**Protein content of human full-thickness skin organoid epidermis treated with non-targeting siRNA (1 to 353 of 7061)**

Primary human keratinocytes were seeded onto fibrin gels containing fibroblasts from the same donor. The cultures were then lifted to the air-liquid interface so that the epidermis stratifies and forms a cornified layer, and the epidermis was taken for proteomics. These organoids received a non-targeting siRNA and serve as the controls for knockdown of filaggrin, a granular-layer protein whose loss-of-function mutations are a major risk factor for atopic eczema. The culture medium contained serum, hydrocortisone, insulin, EGF and cholera toxin.

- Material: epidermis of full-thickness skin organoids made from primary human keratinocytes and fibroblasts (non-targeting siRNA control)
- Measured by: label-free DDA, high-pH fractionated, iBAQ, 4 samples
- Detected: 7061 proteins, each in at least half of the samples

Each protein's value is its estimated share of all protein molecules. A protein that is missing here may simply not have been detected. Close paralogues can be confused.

- S100A9, Protein S100-A9; 96000 ppm
- KRT6A, Keratin, type II cytoskeletal 6A; 48000 ppm
- S100A8, Protein S100-A8; 40000 ppm
- KRT14, Keratin, type I cytoskeletal 14; 32000 ppm
- ACTG1, Actin, cytoplasmic 2; 30000 ppm
- ANXA2/ANXA2P2, Annexin A2; 23000 ppm
- FABP5, Fatty acid-binding protein 5; 19000 ppm
- LGALS7, Galectin-7; 19000 ppm
- GSTP1, Glutathione S-transferase P; 16000 ppm
- HSPB1, Heat shock protein beta-1; 16000 ppm
- S100A7, Protein S100-A7; 15000 ppm
- KRT5, Keratin, type II cytoskeletal 5; 14000 ppm
- H2BC14/H2BC15/H2BC9/…, Histone H2B type 1-M; 14000 ppm
- SFN, 14-3-3 protein sigma; 14000 ppm
- H2ac20/Hist2h2aa1, Histone H2A type 2-C; 13000 ppm
- S100A11, Protein S100-A11; 10000 ppm
- KRT10, Keratin, type I cytoskeletal 10; 9700 ppm
- S100A10, Protein S100-A10; 9100 ppm
- TUBB4B, Tubulin beta-4B chain; 8300 ppm
- KRT1, Keratin, type II cytoskeletal 1; 8200 ppm
- SPRR1B, Cornifin-B; 7800 ppm
- KRT16, Keratin, type I cytoskeletal 16; 7700 ppm
- H4c1, Histone H4; 7600 ppm
- GAPDH, Glyceraldehyde-3-phosphate dehydrogenase; 7400 ppm
- S100A2, Protein S100-A2; 7200 ppm
- S100A14, Protein S100-A14; 7100 ppm
- SERPINB3, Serpin B3; 7000 ppm
- CFL1, Cofilin-1; 7000 ppm
- ANXA1, Annexin A1; 6800 ppm
- PKM, Pyruvate kinase PKM; 6800 ppm
- LDHA, L-lactate dehydrogenase A chain; 6700 ppm
- PPIA, Peptidyl-prolyl cis-trans isomerase A; 6300 ppm
- KRT17, Keratin, type I cytoskeletal 17; 6100 ppm
- TUBA1B, Tubulin alpha-1B chain; 5800 ppm
- CRABP2, Cellular retinoic acid-binding protein 2; 5600 ppm
- TMSB4X, Thymosin beta-4; 5000 ppm
- H3C15, Histone H3.2; 4900 ppm
- PFN1, Profilin-1; 4900 ppm
- EEF1A1/EEF1A1P5, Elongation factor 1-alpha 1; 4600 ppm
- CALML5, Calmodulin-like protein 5; 4100 ppm
- ENO1, Alpha-enolase; 4100 ppm
- MIF, Macrophage migration inhibitory factor; 3700 ppm
- TXN, Thioredoxin; 3600 ppm
- SERPINB5, Serpin B5; 2900 ppm
- TMSB10, Thymosin beta-10; 2800 ppm
- RAB10, Ras-related protein Rab-10; 2700 ppm
- YWHAZ, 14-3-3 protein zeta/delta; 2600 ppm
- IVL, Involucrin; 2600 ppm
- PRDX1, Peroxiredoxin-1; 2500 ppm
- RPLP1, Large ribosomal subunit protein P1; 2500 ppm
- DSP, Desmoplakin; 2400 ppm
- S100P, Protein S100-P; 2400 ppm
- RPS17, Small ribosomal subunit protein eS17; 2400 ppm
- PGK1, Phosphoglycerate kinase 1; 2300 ppm
- KRT4, Keratin, type II cytoskeletal 4; 2300 ppm
- S100A6, Protein S100-A6; 2300 ppm
- ACTC1/ACTG2, Actin, alpha cardiac muscle 1; 2200 ppm
- RPLP2, Large ribosomal subunit protein P2; 2200 ppm
- TPI1, Triosephosphate isomerase; 2100 ppm
- JUP, Junction plakoglobin; 2100 ppm
- KRT6B, Keratin, type II cytoskeletal 6B; 2100 ppm
- RPS28, Small ribosomal subunit protein eS28; 2100 ppm
- CTSD, Cathepsin D; 2000 ppm
- Rpsa, Small ribosomal subunit protein uS2; 2000 ppm
- RPL7, Large ribosomal subunit protein uL30; 1900 ppm
- PGAM1, Phosphoglycerate mutase 1; 1900 ppm
- MYL6, Myosin light polypeptide 6; 1900 ppm
- SH3BGRL3, SH3 domain-binding glutamic acid-rich-like protein 3; 1800 ppm
- CASP14, Caspase-14; 1800 ppm
- PRDX5, Peroxiredoxin-5, mitochondrial; 1800 ppm
- PRDX6, Peroxiredoxin-6; 1800 ppm
- HSPA8, Heat shock cognate 71 kDa protein; 1700 ppm
- ALDOA, Fructose-bisphosphate aldolase A; 1700 ppm
- KRT13, Keratin, type I cytoskeletal 13; 1700 ppm
- EIF5A/EIF5AL1, Eukaryotic translation initiation factor 5A-1; 1700 ppm
- TUBA4A, Tubulin alpha-4A chain; 1700 ppm
- RPS4X, Small ribosomal subunit protein eS4; 1600 ppm
- SPRR3, Small proline-rich protein 3; 1600 ppm
- EEF1G, Elongation factor 1-gamma; 1500 ppm
- SERPINB1, Leukocyte elastase inhibitor; 1400 ppm
- HSPA1B/HSPA1A, Heat shock 70 kDa protein 1B; 1400 ppm
- EIF4A1, Eukaryotic initiation factor 4A-I; 1400 ppm
- SLC25A5, ADP/ATP translocase 2; 1400 ppm
- CBR1, Carbonyl reductase [NADPH] 1; 1400 ppm
- LGALS3, Galectin-3; 1400 ppm
- RPS13, Small ribosomal subunit protein uS15; 1300 ppm
- RPL10, Large ribosomal subunit protein uL16; 1300 ppm
- CMPK1, UMP-CMP kinase; 1300 ppm
- CAPNS1, Calpain small subunit 1; 1300 ppm
- CALML3, Calmodulin-like protein 3; 1300 ppm
- RPL18, Large ribosomal subunit protein eL18; 1300 ppm
- MYH9, Myosin-9; 1300 ppm
- TUBB2A, Tubulin beta-2A chain; 1300 ppm
- NAMPT, Nicotinamide phosphoribosyltransferase; 1300 ppm
- TYMP, Thymidine phosphorylase; 1300 ppm
- EEF2, Elongation factor 2; 1200 ppm
- PKP1, Plakophilin-1; 1200 ppm
- ANXA8L1, Annexin A8-like protein 1; 1200 ppm
- S100A16, Protein S100-A16; 1200 ppm
- NPM1, Nucleophosmin; 1200 ppm
- RPL4, Large ribosomal subunit protein uL4; 1200 ppm
- ATP5F1A, ATP synthase F(1) complex subunit alpha, mitochondrial; 1200 ppm
- RPS8, Small ribosomal subunit protein eS8; 1200 ppm
- RPS25, Small ribosomal subunit protein eS25; 1200 ppm
- RPS7, Small ribosomal subunit protein eS7; 1100 ppm
- ATP5F1B, ATP synthase F(1) complex subunit beta, mitochondrial; 1100 ppm
- KRT15, Keratin, type I cytoskeletal 15; 1100 ppm
- RPL36, Large ribosomal subunit protein eL36; 1100 ppm
- AKR1B10, Aldo-keto reductase family 1 member B10; 1100 ppm
- RPL23, Large ribosomal subunit protein uL14; 1100 ppm
- HSP90AB1, Heat shock protein HSP 90-beta; 1100 ppm
- IL1RN, Interleukin-1 receptor antagonist protein; 1100 ppm
- YWHAE, 14-3-3 protein epsilon; 1100 ppm
- RPS10, Small ribosomal subunit protein eS10; 1100 ppm
- RPL8, Large ribosomal subunit protein uL2; 1100 ppm
- PRDX2, Peroxiredoxin-2; 1100 ppm
- PPL, Periplakin; 1100 ppm
- HNRNPK, Heterogeneous nuclear ribonucleoprotein K; 1100 ppm
- PDIA3, Protein disulfide-isomerase A3; 1000 ppm
- Arf1, ADP-ribosylation factor 1; 1000 ppm
- RPS16, Small ribosomal subunit protein uS9; 1000 ppm
- RPS9, Small ribosomal subunit protein uS4; 1000 ppm
- MDH2, Malate dehydrogenase, mitochondrial; 1000 ppm
- RPL27, Large ribosomal subunit protein eL27; 1000 ppm
- PCBP1, Poly(rC)-binding protein 1; 1000 ppm
- Vcp, Transitional endoplasmic reticulum ATPase; 980 ppm
- HSPE1, 10 kDa heat shock protein, mitochondrial; 980 ppm
- RPS12, Small ribosomal subunit protein eS12; 980 ppm
- RPL14, Large ribosomal subunit protein eL14; 970 ppm
- LCN2, Neutrophil gelatinase-associated lipocalin; 970 ppm
- CNFN, Cornifelin; 970 ppm
- HSPD1, 60 kDa heat shock protein, mitochondrial; 960 ppm
- ACTN4, Alpha-actinin-4; 960 ppm
- PI3, Elafin; 940 ppm
- TAGLN2, Transgelin-2; 930 ppm
- ANXA3, Annexin A3; 930 ppm
- TPM4, Tropomyosin alpha-4 chain; 930 ppm
- PYGB, Glycogen phosphorylase, brain form; 900 ppm
- FAU, Ubiquitin-like FUBI-ribosomal protein eS30 fusion protein; 900 ppm
- ARPC3, Actin-related protein 2/3 complex subunit 3; 890 ppm
- CYB5R1, NADH-cytochrome b5 reductase 1; 880 ppm
- PARK7, Parkinson disease protein 7; 880 ppm
- CA2, Carbonic anhydrase 2; 880 ppm
- COMT, Catechol O-methyltransferase; 880 ppm
- RPL7A, Large ribosomal subunit protein eL8; 870 ppm
- VDAC2, Non-selective voltage-gated ion channel VDAC2; 870 ppm
- DSG3, Desmoglein-3; 850 ppm
- CLIC1, Chloride intracellular channel protein 1; 850 ppm
- RPS3, Small ribosomal subunit protein uS3; 840 ppm
- Arpc4, Actin-related protein 2/3 complex subunit 4; 830 ppm
- HNRNPA2B1, Heterogeneous nuclear ribonucleoproteins A2/B1; 830 ppm
- MSN, Moesin; 820 ppm
- RPS14, Small ribosomal subunit protein uS11; 820 ppm
- PPA1, Inorganic pyrophosphatase; 810 ppm
- A2ML1, Alpha-2-macroglobulin-like protein 1; 810 ppm
- RPS20, Small ribosomal subunit protein uS10; 810 ppm
- RNH1, Ribonuclease inhibitor; 800 ppm
- CD9, CD9 antigen; 790 ppm
- VDAC1, Non-selective voltage-gated ion channel VDAC1; 790 ppm
- PSMB3, Proteasome subunit beta type-3; 790 ppm
- P4HB, Protein disulfide-isomerase; 780 ppm
- RPL6, Large ribosomal subunit protein eL6; 780 ppm
- FKBP1A, Peptidyl-prolyl cis-trans isomerase FKBP1A; 780 ppm
- RACK1, Small ribosomal subunit protein RACK1; 780 ppm
- TUBB, Tubulin beta chain; 780 ppm
- NME2, Nucleoside diphosphate kinase B; 770 ppm
- RPL30, Large ribosomal subunit protein eL30; 760 ppm
- RPLP0, Large ribosomal subunit protein uL10; 750 ppm
- RPS6, Small ribosomal subunit protein eS6; 750 ppm
- RPS15A, Small ribosomal subunit protein uS8; 750 ppm
- HNRNPA1, Heterogeneous nuclear ribonucleoprotein A1; 730 ppm
- RPL3, Large ribosomal subunit protein uL3; 730 ppm
- RPL32, Large ribosomal subunit protein eL32; 720 ppm
- PLIN3, Perilipin-3; 720 ppm
- TKT, Transketolase; 710 ppm
- RAN, GTP-binding nuclear protein Ran; 700 ppm
- KRTDAP, Keratinocyte differentiation-associated protein; 700 ppm
- CRNN, Cornulin; 700 ppm
- RPL22, Large ribosomal subunit protein eL22; 690 ppm
- HMGB1, High mobility group protein B1; 690 ppm
- YWHAQ, 14-3-3 protein theta; 690 ppm
- RPL13, Large ribosomal subunit protein eL13; 690 ppm
- IQGAP1, Ras GTPase-activating-like protein IQGAP1; 690 ppm
- SPRR1A, Cornifin-A; 690 ppm
- NEDD8, Ubiquitin-like protein NEDD8; 680 ppm
- PEBP1, Phosphatidylethanolamine-binding protein 1; 680 ppm
- RPS18, Small ribosomal subunit protein uS13; 680 ppm
- CAP1, Adenylyl cyclase-associated protein 1; 680 ppm
- PGD, 6-phosphogluconate dehydrogenase, decarboxylating; 680 ppm
- RPL17, Large ribosomal subunit protein uL22; 680 ppm
- Gnb2, Guanine nucleotide-binding protein G(I)/G(S)/G(T) subunit beta-2; 670 ppm
- ACTR2, Actin-related protein 2; 660 ppm
- DSG1, Desmoglein-1; 650 ppm
- RPS3A, Small ribosomal subunit protein eS1; 650 ppm
- RPL12, Large ribosomal subunit protein uL11; 650 ppm
- CLTC, Clathrin heavy chain 1; 650 ppm
- RPS21, Small ribosomal subunit protein eS21; 650 ppm
- PPIB, Peptidyl-prolyl cis-trans isomerase B; 650 ppm
- MYL12A/MYL12B, Myosin regulatory light chain 12A; 640 ppm
- TUBB6, Tubulin beta-6 chain; 630 ppm
- RPL35, Large ribosomal subunit protein uL29; 630 ppm
- TPT1, Translationally-controlled tumor protein; 620 ppm
- RPS27, Small ribosomal subunit protein eS27; 620 ppm
- HSPA5, Endoplasmic reticulum chaperone BiP; 620 ppm
- UFM1, Ubiquitin-fold modifier 1; 610 ppm
- SRP14, Signal recognition particle 14 kDa protein; 610 ppm
- DSTN, Destrin; 600 ppm
- DYNLL1, Dynein light chain 1, cytoplasmic; 600 ppm
- H1-2, Histone H1.2; 600 ppm
- CKMT1A, Creatine kinase U-type, mitochondrial; 600 ppm
- ATP5MF, ATP synthase F(0) complex subunit f, mitochondrial; 600 ppm
- ANXA5, Annexin A5; 600 ppm
- RPS24, Small ribosomal subunit protein eS24; 600 ppm
- SERPINB4, Serpin B4; 590 ppm
- TXNDC17, Thioredoxin domain-containing protein 17; 590 ppm
- PYCARD, Apoptosis-associated speck-like protein containing a CARD; 590 ppm
- RPL23A, Large ribosomal subunit protein uL23; 590 ppm
- CLIC3, Chloride intracellular channel protein 3; 590 ppm
- RPS11, Small ribosomal subunit protein uS17; 590 ppm
- PHB1, Prohibitin 1; 590 ppm
- RAP1B, Ras-related protein Rap-1b; 580 ppm
- CD59, CD59 glycoprotein; 580 ppm
- RAB1A, Ras-related protein Rab-1A; 580 ppm
- HSD17B10, 3-hydroxyacyl-CoA dehydrogenase type-2; 570 ppm
- ANXA4, Annexin A4; 560 ppm
- RPL5, Large ribosomal subunit protein uL18; 560 ppm
- RPL26, Large ribosomal subunit protein uL24; 560 ppm
- GDI2, Rab GDP dissociation inhibitor beta; 560 ppm
- LMNA, Prelamin-A/C; 560 ppm
- TPM3, Tropomyosin alpha-3 chain; 560 ppm
- TMCO1, Calcium load-activated calcium channel; 550 ppm
- HADHA, Trifunctional enzyme subunit alpha, mitochondrial; 550 ppm
- CAPZB, F-actin-capping protein subunit beta; 550 ppm
- RPL13A, Large ribosomal subunit protein uL13; 550 ppm
- PNP, Purine nucleoside phosphorylase; 540 ppm
- Ube2l3, Ubiquitin-conjugating enzyme E2 L3; 540 ppm
- EVPL, Envoplakin; 540 ppm
- RPS23, Small ribosomal subunit protein uS12; 540 ppm
- AHNAK, Neuroblast differentiation-associated protein AHNAK; 540 ppm
- PSMB1, Proteasome subunit beta type-1; 540 ppm
- APRT, Adenine phosphoribosyltransferase; 540 ppm
- NACA, Nascent polypeptide-associated complex subunit alpha; 530 ppm
- TALDO1, Transaldolase; 530 ppm
- PLS3, Plastin-3; 530 ppm
- ETHE1, Persulfide dioxygenase ETHE1, mitochondrial; 530 ppm
- RPL27A, Large ribosomal subunit protein uL15; 530 ppm
- HINT1, Adenosine 5'-monophosphoramidase HINT1; 520 ppm
- FLNB, Filamin-B; 520 ppm
- PCBP2, Poly(rC)-binding protein 2; 520 ppm
- ARHGDIA, Rho GDP-dissociation inhibitor 1; 520 ppm
- RPL24, Large ribosomal subunit protein eL24; 520 ppm
- ACTR3, Actin-related protein 3; 520 ppm
- RPL21, Large ribosomal subunit protein eL21; 520 ppm
- TRIM29, Tripartite motif-containing protein 29; 510 ppm
- RPL10A, Large ribosomal subunit protein uL1; 510 ppm
- CALR, Calreticulin; 510 ppm
- YWHAG, 14-3-3 protein gamma; 510 ppm
- RPS26, Small ribosomal subunit protein eS26; 510 ppm
- SERPINB2, Plasminogen activator inhibitor 2; 510 ppm
- RPS27A/UBA52, Ubiquitin-ribosomal protein eS31 fusion protein; 500 ppm
- RAB11B, Ras-related protein Rab-11B; 490 ppm
- Rhoa, Transforming protein RhoA; 490 ppm
- GNG12, Guanine nucleotide-binding protein G(I)/G(S)/G(O) subunit gamma-12; 490 ppm
- RTN4, Reticulon-4; 490 ppm
- HSP90AA1, Heat shock protein HSP 90-alpha; 480 ppm
- ARL8B, ADP-ribosylation factor-like protein 8B; 480 ppm
- RPS15, Small ribosomal subunit protein uS19; 480 ppm
- KRT19, Keratin, type I cytoskeletal 19; 480 ppm
- PDIA6, Protein disulfide-isomerase A6; 480 ppm
- HNRNPC, Heterogeneous nuclear ribonucleoproteins C1/C2; 470 ppm
- S100A12, Protein S100-A12; 470 ppm
- RPL19, Large ribosomal subunit protein eL19; 470 ppm
- NDRG1, Protein NDRG1; 470 ppm
- PGLS, 6-phosphogluconolactonase; 460 ppm
- KRT78, Keratin, type II cytoskeletal 78; 460 ppm
- PSMA5, Proteasome subunit alpha type-5; 460 ppm
- PTBP1, Polypyrimidine tract-binding protein 1; 460 ppm
- GLO1, Lactoylglutathione lyase; 460 ppm
- GSN, Gelsolin; 460 ppm
- HEBP2, Heme-binding protein 2; 460 ppm
- UBA1, Ubiquitin-like modifier-activating enzyme 1; 460 ppm
- EZR, Ezrin; 460 ppm
- POF1B, Protein POF1B; 450 ppm
- EEF1B2, Elongation factor 1-beta; 450 ppm
- Actb, Actin, cytoplasmic 1; 450 ppm
- CAPG, Macrophage-capping protein; 450 ppm
- B2M, Beta-2-microglobulin; 450 ppm
- CAPZA1, F-actin-capping protein subunit alpha-1; 450 ppm
- SSR4, Translocon-associated protein subunit delta; 440 ppm
- PSMA7, Proteasome subunit alpha type-7; 440 ppm
- RPL38, Large ribosomal subunit protein eL38; 440 ppm
- MTPN, Myotrophin; 440 ppm
- ALDH7A1, Alpha-aminoadipic semialdehyde dehydrogenase; 440 ppm
- PAFAH1B2, Platelet-activating factor acetylhydrolase IB subunit alpha2; 440 ppm
- TACSTD2, Tumor-associated calcium signal transducer 2; 430 ppm
- PA2G4, Proliferation-associated protein 2G4; 430 ppm
- GPI, Glucose-6-phosphate isomerase; 430 ppm
- RPL31, Large ribosomal subunit protein eL31; 430 ppm
- RPS5, Small ribosomal subunit protein uS7; 430 ppm
- MDH1, Malate dehydrogenase, cytoplasmic; 430 ppm
- GGCT, Gamma-glutamylcyclotransferase; 420 ppm
- NPEPPS, Puromycin-sensitive aminopeptidase; 420 ppm
- ARPC2, Actin-related protein 2/3 complex subunit 2; 420 ppm
- ATP5PO, ATP synthase peripheral stalk subunit OSCP, mitochondrial; 410 ppm
- FSCN1, Fascin; 410 ppm
- ANXA9, Annexin A9; 410 ppm
- HADHB, Trifunctional enzyme subunit beta, mitochondrial; 410 ppm
- ARPC5L, Actin-related protein 2/3 complex subunit 5-like protein; 400 ppm
- RPL34, Large ribosomal subunit protein eL34; 400 ppm
- CCT2, T-complex protein 1 subunit beta; 400 ppm
- Rac1, Ras-related C3 botulinum toxin substrate 1; 400 ppm
- CTSB, Cathepsin B; 400 ppm
- SERPINB13, Serpin B13; 390 ppm
- RPL9, Large ribosomal subunit protein uL6; 390 ppm
- PSMA2, Proteasome subunit alpha type-2; 390 ppm
- CCT4, T-complex protein 1 subunit delta; 390 ppm
- RPS2, Small ribosomal subunit protein uS5; 390 ppm
- RPL11, Large ribosomal subunit protein uL5; 380 ppm
- COX7A2, Cytochrome c oxidase subunit 7A2, mitochondrial; 380 ppm
- CDC42, Cell division control protein 42 homolog; 370 ppm
- CTSC, Dipeptidyl peptidase 1; 370 ppm
- FASN, Fatty acid synthase; 370 ppm
- PRXL2A, Peroxiredoxin-like 2A; 370 ppm
- RAB7A, Ras-related protein Rab-7a; 360 ppm
- H2BC21/H2BC3/H2BC17/…, Histone H2B type 2-E; 360 ppm
- AKR1C2, Aldo-keto reductase family 1 member C2; 360 ppm
- EEF1D, Elongation factor 1-delta; 360 ppm
- NCCRP1, F-box only protein 50; 360 ppm
- PSMA6, Proteasome subunit alpha type-6; 350 ppm
- AHCY, Adenosylhomocysteinase; 350 ppm
- CCT5, T-complex protein 1 subunit epsilon; 350 ppm
- SERPINB12, Serpin B12; 350 ppm
- HNRNPD, Heterogeneous nuclear ribonucleoprotein D0; 350 ppm
- DDX39B, Spliceosome RNA helicase DDX39B; 340 ppm
- UBE2N, Ubiquitin-conjugating enzyme E2 N; 340 ppm
- SOD2, Superoxide dismutase [Mn], mitochondrial; 340 ppm
- RPL35A, Large ribosomal subunit protein eL33; 340 ppm
- IDH1, Isocitrate dehydrogenase [NADP] cytoplasmic; 340 ppm
- PSMD11, 26S proteasome non-ATPase regulatory subunit 11; 340 ppm
- CCT3, T-complex protein 1 subunit gamma; 340 ppm
- CS, Citrate synthase, mitochondrial; 340 ppm
- MACROH2A1, Core histone macro-H2A.1; 340 ppm
- RPS19, Small ribosomal subunit protein eS19; 340 ppm
- IL18, Interleukin-18; 330 ppm
- PHB2, Prohibitin-2; 330 ppm
- HNRNPA3, Heterogeneous nuclear ribonucleoprotein A3; 330 ppm
- CCT8, T-complex protein 1 subunit theta; 330 ppm
- ST13/ST13P5/ST13P4, Hsc70-interacting protein; 320 ppm
- VAT1, Synaptic vesicle membrane protein VAT-1 homolog; 320 ppm
- WDR1, WD repeat-containing protein 1; 320 ppm
- VIM, Vimentin; 320 ppm
- H1-0, Histone H1.0; 320 ppm
- NUTF2, Nuclear transport factor 2; 320 ppm

S100A9 and S100A8 are among the three most abundant proteins, and keratins 6A, 16 and 17 and S100A7 rank high, as is typical of the activated, wound-like state of keratinocytes in organotypic culture. Basal keratins 5 and 14 sit alongside differentiation markers such as keratins 1 and 10, cornifin-B, involucrin and galectin-7, consistent with a stratified epidermis. Keratins 1 and 10 are also common laboratory contaminants, but here they are expected products of differentiating keratinocytes.